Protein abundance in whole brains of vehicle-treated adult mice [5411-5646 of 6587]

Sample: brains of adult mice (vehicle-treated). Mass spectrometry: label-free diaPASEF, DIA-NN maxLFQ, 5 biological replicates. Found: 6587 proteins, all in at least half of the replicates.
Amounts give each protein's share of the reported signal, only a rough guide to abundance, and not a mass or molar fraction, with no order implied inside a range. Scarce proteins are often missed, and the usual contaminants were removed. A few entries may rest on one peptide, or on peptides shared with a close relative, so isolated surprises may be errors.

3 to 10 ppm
  Aar2 – Protein AAR2 homolog [Q9D2V5]
  Abcb9 – ABC-type oligopeptide transporter ABCB9 [Q9JJ59]
  Abhd17b – Alpha/beta hydrolase domain-containing protein 17B [Q7M759]
  Acbd5 – Acyl-CoA-binding domain-containing protein 5 [Q5XG73]
  Ace – Angiotensin-converting enzyme [P09470]
  Adcy8 – Adenylate cyclase type 8 [P97490]
  Adgrl2 – Adhesion G protein-coupled receptor L2 [Q8JZZ7]
  Adra2a – Alpha-2A adrenergic receptor [Q01338]
  Alg1 – Chitobiosyldiphosphodolichol beta-mannosyltransferase [Q921Q3]
  Alpl – Alkaline phosphatase, tissue-nonspecific isozyme [P09242]
  Ankrd13b/Ankrd13d – Ankyrin repeat domain-containing protein 13B [Q5F259]
  Ankrd27 – Ankyrin repeat domain-containing protein 27 [Q3UMR0]
  Appbp2 – Amyloid protein-binding protein 2 [Q9DAX9]
  Aqr – RNA helicase aquarius [Q8CFQ3]
  Arnt2 – Aryl hydrocarbon receptor nuclear translocator 2 [Q61324]
  Arrb2 – Beta-arrestin-2 [Q91YI4]
  Asb3 – Ankyrin repeat and SOCS box protein 3 [Q9WV72]
  Atrx – Transcriptional regulator ATRX [Q61687]
  Bbs1 – BBSome complex member BBS1 [Q3V3N7]
  Bbs4 – BBSome complex member BBS4 [Q8C1Z7]
  Bnip3 – BCL2/adenovirus E1B 19 kDa protein-interacting protein 3 [O55003]
  Bpnt2 – Golgi-resident adenosine 3',5'-bisphosphate 3'-phosphatase [Q80V26]
  Btaf1 – B-TFIID TATA-box binding protein associated factor 1 [E9QAE3]
  Btbd9 – BTB/POZ domain-containing protein 9 [Q8C726]
  C2cd5 – C2 domain-containing protein 5 [Q7TPS5]
  C4bpa – C4b-binding protein [P08607]
  Cacul1 – CDK2-associated and cullin domain-containing protein 1 [Q8R0X2]
  Cand2 – Cullin-associated NEDD8-dissociated protein 2 [Q6ZQ73]
  Casp1 – Caspase-1 [P29452]
  Cdc123 – Translation initiation factor eIF2 assembly protein [Q8CII2]
  Cdk5r1 – Cyclin-dependent kinase 5 activator 1 [P61809]
  Cdkn2c – Cyclin-dependent kinase 4 inhibitor C [Q60772]
  Cetn3 – Centrin-3 [O35648]
  Cfap410 – Cilia- and flagella-associated protein 410 [Q8C6G1]
  Cfd – Complement factor D [P03953]
  Cfi – Complement factor I [Q61129]
  Chadl – Chondroadherin-like protein [E9Q7T7]
  Chchd1 – Small ribosomal subunit protein mS37 [Q9CQA6]
  Chd8 – Chromodomain-helicase-DNA-binding protein 8 [Q09XV5]
  Chka – Choline kinase alpha [O54804]
  Chrm1 – Muscarinic acetylcholine receptor M1 [P12657]
  Ciao3 – Cytosolic iron-sulfur assembly component 3 [Q7TMW6]
  Cldnd1 – Claudin domain-containing protein 1 [Q9CQX5]
  Cog4 – Conserved oligomeric Golgi complex subunit 4 [Q8R1U1]
  Cog7 – Conserved oligomeric Golgi complex subunit 7 [Q3UM29]
  Cog8 – Conserved oligomeric Golgi complex subunit 8 [Q9JJA2]
  Cplx3 – Complexin-3 [Q8R1B5]
  Cpn2 – Carboxypeptidase N subunit 2 [Q9DBB9]
  Cps1 – Carbamoyl-phosphate synthase [ammonia], mitochondrial [Q8C196]
  Crlf3 – Cytokine receptor-like factor 3 [Q9Z2L7]
  Ctbp2 – C-terminal-binding protein 2 [P56546]
  Cwc22 – Pre-mRNA-splicing factor CWC22 homolog [Q8C5N3]
  Cwc27 – Spliceosome-associated protein CWC27 homolog [Q3TKY6]
  Cyth4 – Cytohesin-4 [Q80YW0]
  Depdc5 – GATOR1 complex protein DEPDC5 [P61460]
  Dhx16 – Pre-mRNA-splicing factor ATP-dependent RNA helicase DHX16 [G3X8X0]
  Dhx40 – Probable ATP-dependent RNA helicase DHX40 [Q6PE54]
  Dido1 – Death-inducer obliterator 1 [Q8C9B9]
  Dis3 – Exosome complex exonuclease RRP44 [Q9CSH3]
  Dnajb12 – DnaJ homolog subfamily B member 12 [Q9QYI4]
  Dner – Delta and Notch-like epidermal growth factor-related receptor [Q8JZM4]
  Ece1 – Endothelin-converting enzyme 1 [Q4PZA2]
  Ecsit – Evolutionarily conserved signaling intermediate in Toll pathway, mitochondrial [Q9QZH6]
  Edil3 – EGF-like repeat and discoidin I-like domain-containing protein 3 [O35474]
  Eef1akmt1 – EEF1A lysine methyltransferase 1 [Q9CY45]
  Eepd1 – Endonuclease/exonuclease/phosphatase family domain-containing protein 1 [Q3TGW2]
  Eif1b – Eukaryotic translation initiation factor 1b [Q9CXU9]
  Eif4e2 – Eukaryotic translation initiation factor 4E type 2 [Q8BMB3]
  Emc4 – ER membrane protein complex subunit 4 [Q9CZX9]
  Ephb6 – Ephrin type-B receptor 6 [O08644]
  Eps8l2 – Epidermal growth factor receptor kinase substrate 8-like protein 2 [Q99K30]
  Exosc7 – Exosome complex exonuclease RRP42 [Q9D0M0]
  Fabp1 – Fatty acid-binding protein, liver [P12710]
  Fam120b – Constitutive coactivator of peroxisome proliferator-activated receptor gamma [Q6RI63]
  Fam20b – Glycosaminoglycan xylosylkinase [Q8VCS3]
  Fbp1 – Fructose-1,6-bisphosphatase 1 [Q9QXD6]
  Fbxw11 – F-box/WD repeat-containing protein 11 [Q5SRY7]
  Fhip2a – FHF complex subunit HOOK interacting protein 2A [Q8CDM8]
  Fmo1 – Flavin-containing monooxygenase 1 [P50285]
  Foxj3 – Forkhead box protein J3 [Q8BUR3]
  Foxo3 – Forkhead box protein O3 [Q9WVH4]
  Galc – Galactocerebrosidase [P54818]
  Gbp2 – Guanylate-binding protein 2 [Q9Z0E6]
  Gbp6 – Guanylate-binding protein 6 [A0A0G2JDV3]
  Gid4 – Glucose-induced degradation protein 4 homolog [Q9CPY6]
  Git2 – ARF GTPase-activating protein GIT2 [Q9JLQ2]
  Grn – Progranulin [P28798]
  Gtdc1 – tRNA-queuosine alpha-mannosyltransferase [Q8BW56]
  H1-5 – Histone H1.5 [P43276]
  Heph – Hephaestin [Q9Z0Z4]
  Herc2 – E3 ubiquitin-protein ligase HERC2 [Q4U2R1]
  Hmg20a – High mobility group protein 20A [Q9DC33]
  Hp – Haptoglobin [Q61646]
  Hsd17b7 – 3-keto-steroid reductase/17-beta-hydroxysteroid dehydrogenase 7 [O88736]
  Ica1l – Islet cell autoantigen 1-like protein [Q3TY65]
  Ift46 – Intraflagellar transport protein 46 homolog [Q9DB07]
  Ikzf3 – Zinc finger protein Aiolos [O08900]
  Il1rapl1 – Interleukin-1 receptor accessory protein-like 1 [P59823]
  Ildr2 – Immunoglobulin-like domain-containing receptor 2 [B5TVM2]
  Impa2 – Inositol monophosphatase 2 [Q91UZ5]
  Irf3 – Interferon regulatory factor 3 [P70671]
  Itih5 – Inter-alpha-trypsin inhibitor heavy chain H5 [Q8BJD1]
  Jam2 – Junctional adhesion molecule B [Q9JI59]
  Jmjd6 – Bifunctional arginine demethylase and lysyl-hydroxylase JMJD6 [Q9ERI5]
  Jmy – Junction-mediating and -regulatory protein [Q9QXM1]
  Kcnb2 – Potassium voltage-gated channel subfamily B member 2 [A6H8H5]
  Kcnh2/Kcnh7 – Voltage-gated inwardly rectifying potassium channel KCNH2 [O35219]
  Kcnj11 – ATP-sensitive inward rectifier potassium channel 11 [Q61743]
  Kctd3 – BTB/POZ domain-containing protein KCTD3 [Q8BFX3]
  Khdc4 – KH homology domain-containing protein 4 [Q3TCX3]
  Klhl3 – Kelch-like protein 3 [E0CZ16]
  Klhl9 – Kelch-like protein 9 [Q6ZPT1]
  Lgals3 – Galectin-3 [P16110]
  Lmbr1l/Lmbr1 – Protein LMBR1L [Q9D1E5]
  Lmbrd1 – Lysosomal cobalamin transport escort protein LMBD1 [Q8K0B2]
  Lpar1 – Lysophosphatidic acid receptor 1 [P61793]
  Lrp11 – Low-density lipoprotein receptor-related protein 11 [Q8CB67]
  Lrrc8d – Volume-regulated anion channel subunit LRRC8D [Q8BGR2]
  Lrrfip1 – Leucine-rich repeat flightless-interacting protein 1 [Q3UZ39]
  Lss – Lanosterol synthase [Q8BLN5]
  Luc7l – Putative RNA-binding protein Luc7-like 1 [Q9CYI4]
  Lynx1 – Ly-6/neurotoxin-like protein 1 [P0DP60]
  Lyrm9 – LYR motif-containing protein 9 [Q3UN90]
  Magee2 – MAGE family member E2 [Q52KG3]
  Map3k7 – Mitogen-activated protein kinase kinase kinase 7 [Q62073]
  Mapda – N6-Methyl-AMP deaminase [Q80SY6]
  Mbd2 – Methyl-CpG-binding domain protein 2 [Q9Z2E1]
  Med28 – Mediator of RNA polymerase II transcription subunit 28 [Q920D3]
  Mocs1 – Molybdenum cofactor biosynthesis protein 1 [Q5RKZ7]
  Mrpl14 – Large ribosomal subunit protein uL14m [Q9D1I6]
  Mrpl38 – Large ribosomal subunit protein mL38 [Q8K2M0]
  Mrps33 – Small ribosomal subunit protein mS33 [Q9D2R8]
  Mrtfa – Myocardin-related transcription factor A [Q8K4J6]
  Mtco1 – Cytochrome c oxidase subunit 1 [P00397]
  Mtnd1 – NADH-ubiquinone oxidoreductase chain 1 [P03888]
  Mtx2 – Metaxin-2 [O88441]
  Nav3 – Neuron navigator 3 [Q80TN7]
  Ncor1 – Nuclear receptor corepressor 1 [Q60974]
  Nf2 – Merlin [P46662]
  Nhlrc3 – NHL repeat-containing protein 3 [Q8CCH2]
  Nhsl3 – NHS-like protein 3 [A2A7S8]
  Noct – Nocturnin [O35710]
  Nos1ap – Carboxyl-terminal PDZ ligand of neuronal nitric oxide synthase protein [Q9D3A8]
  Nr2f1 – COUP transcription factor 1 [Q60632]
  Nsg2 – Neuronal vesicle trafficking-associated protein 2 [P47759]
  Nsmaf – Protein FAN [O35242]
  Nsun6 – tRNA (cytosine(72)-C(5))-methyltransferase NSUN6 [Q7TS68]
  Nup107 – Nuclear pore complex protein Nup107 [Q8BH74]
  Nup85 – Nuclear pore complex protein Nup85 [Q8R480]
  Otub2 – Ubiquitin thioesterase OTUB2 [Q9CQX0]
  Pank1 – Pantothenate kinase 1 [Q8K4K6]
  Panx1 – Pannexin-1 [Q9JIP4]
  Pex6 – Peroxisomal ATPase PEX6 [Q99LC9]
  Phrf1 – PHD and RING finger domain-containing protein 1 [A6H619]
  Pigu – GPI-anchor transamidase component PIGU [Q8K358]
  Plekha8 – Pleckstrin homology domain-containing family A member 8 [Q80W71]
  Plekho2 – Pleckstrin homology domain-containing family O member 2 [Q8K124]
  Plpp1 – Phospholipid phosphatase 1 [Q61469]
  Polr3c – DNA-directed RNA polymerase III subunit RPC3 [Q9D483]
  Pomp – Proteasome maturation protein [Q9CQT5]
  Pon1 – Serum paraoxonase/arylesterase 1 [P52430]
  Ppip5k2 – Inositol hexakisphosphate and diphosphoinositol-pentakisphosphate kinase 2 [Q6ZQB6]
  Ppp1r10 – Serine/threonine-protein phosphatase 1 regulatory subunit 10 [Q80W00]
  Ppp1r14c – Protein phosphatase 1 regulatory subunit 14C [Q8R4S0]
  Prkg1 – cGMP-dependent protein kinase 1 [P0C605]
  Prpf40b – Pre-mRNA-processing factor 40 homolog B [Q80W14]
  Prr18 – Proline-rich protein 18 [Q6PAN7]
  Psme3ip1 – PSME3-interacting protein [Q91WE2]
  Ptar1 – Protein prenyltransferase alpha subunit repeat containing 1 [A0A494B9V8]
  Ptcd2 – Pentatricopeptide repeat-containing protein 2, mitochondrial [Q8R3K3]
  Ptdss2 – Phosphatidylserine synthase 2 [Q9Z1X2]
  Pxdn – Peroxidasin homolog [Q3UQ28]
  Q8BGC1 – UPF0489 protein C5orf22 homolog
  Q9D7E4 – UPF0449 protein C19orf25 homolog
  Rabep2 – Rab GTPase-binding effector protein 2 [Q91WG2]
  Ralgps1 – Ras-specific guanine nucleotide-releasing factor RalGPS1 [A2AR50]
  Rasa2 – Ras GTPase-activating protein 2 [P58069]
  Rbm4b – RNA-binding protein 4B [Q8VE92]
  Rc3h2/Rc3h1 – Roquin-2 [P0C090]
  Rfesd – Rieske domain-containing protein [Q8K2P6]
  Rgl2 – Ral guanine nucleotide dissociation stimulator-like 2 [Q61193]
  Rgs10 – Regulator of G-protein signaling 10 [Q9CQE5]
  Rgs3 – Regulator of G-protein signaling 3 [Q9DC04]
  Riox1 – Ribosomal oxygenase 1 [Q9JJF3]
  Rnf146 – E3 ubiquitin-protein ligase RNF146 [Q9CZW6]
  Rnf7 – RING-box protein 2 [Q9WTZ1]
  Rpa1 – Replication protein A 70 kDa DNA-binding subunit [Q8VEE4]
  Rpia – Ribose-5-phosphate isomerase [P47968]
  Rrm2b – Ribonucleoside-diphosphate reductase subunit M2 B [Q6PEE3]
  Rtf2 – Replication termination factor 2 [Q99K95]
  Rtn4r – Reticulon-4 receptor [Q99PI8]
  Rusc1 – AP-4 complex accessory subunit RUSC1 [Q8BG26]
  S100a10 – Protein S100-A10 [P08207]
  Sap30bp – SAP30-binding protein [Q02614]
  Sec11a – Signal peptidase complex catalytic subunit SEC11A [Q9R0P6]
  Sema4f – Semaphorin-4F [Q9Z123]
  Sestd1 – SEC14 domain and spectrin repeat-containing protein 1 [Q80UK0]
  Sf3a2 – Splicing factor 3A subunit 2 [Q62203]
  Sh3pxd2b – SH3 and PX domain-containing protein 2B [A2AAY5]
  Sil1 – Nucleotide exchange factor SIL1 [Q9EPK6]
  Slc18a2 – Synaptic vesicular amine transporter [Q8BRU6]
  Slc18a3 – Vesicular acetylcholine transporter [O35304]
  Slc22a23 – Solute carrier family 22 member 23 [Q3UHH2]
  Slc22a4 – Solute carrier family 22 member 4 [Q9Z306]
  Slc25a27 – Mitochondrial uncoupling protein 4 [Q9D6D0]
  Slitrk3 – SLIT and NTRK-like protein 3 [Q810B9]
  Slitrk4 – SLIT and NTRK-like protein 4 [Q810B8]
  Smap – Small acidic protein [Q9R0P4]
  Snf8 – Vacuolar-sorting protein SNF8 [Q9CZ28]
  Stk32b – Serine/threonine-protein kinase 32B [Q9JJX8]
  Stum – Protein stum homolog [Q0VBF8]
  Supt4h1a/Supt4h1b – Transcription elongation factor SPT4-A [P63271]
  Szt2 – KICSTOR complex protein SZT2 [A2A9C3]
  Tacc2 – Transforming acidic coiled-coil-containing protein 2 [Q9JJG0]
  Tafa2 – Chemokine-like protein TAFA-2 [Q7TPG7]
  Thoc6 – THO complex subunit 6 homolog [Q5U4D9]
  Thsd7a – Thrombospondin type-1 domain-containing protein 7A [Q69ZU6]
  Timm10b – Mitochondrial import inner membrane translocase subunit Tim10 B [Q9WV96]
  Tm2d2 – TM2 domain-containing protein 2 [Q8R0I4]
  Tmeff1 – Tomoregulin-1 [Q6PFE7]
  Tmem151a – Transmembrane protein 151A [Q6GQT5]
  Tmem229a – Transmembrane protein 229A [B9EJI9]
  Tmf1 – TATA element modulatory factor [B9EKI3]
  Top2b – DNA topoisomerase 2-beta [Q64511]
  Traf6 – TNF receptor-associated factor 6 [P70196]
  Tsen15 – tRNA-splicing endonuclease subunit Sen15 [Q8R3W5]
  Txndc16 – Thioredoxin domain-containing protein 16 [Q7TN22]
  Unc119 – Protein unc-119 homolog A [Q9Z2R6]
  Vma22 – Vacuolar ATPase assembly protein VMA22 [Q8VE99]
  Wdr81 – WD repeat-containing protein 81 [Q5ND34]
  Yes1 – Tyrosine-protein kinase Yes [Q04736]
  Zbtb18 – Zinc finger and BTB domain-containing protein 18 [Q9WUK6]
  Zfyve27 – Protrudin [Q3TXX3]
  Zmat4 – Zinc finger matrin-type protein 4 [Q8BZ94]
  Zmiz2 – Zinc finger MIZ domain-containing protein 2 [Q8CIE2]
  Znf365 – Protein ZNF365 [Q8BG89]